Q60486 (Alpha-macroglobulin), Cavia porcellus

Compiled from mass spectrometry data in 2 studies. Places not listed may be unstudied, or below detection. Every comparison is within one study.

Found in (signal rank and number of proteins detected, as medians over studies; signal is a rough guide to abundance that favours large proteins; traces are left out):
• choroid [no. 38 of 6700 (1 study)]
• sclera [no. 81 of 6100 (1 study)]
• cochlea [no. 73 of 1300 (1 study)]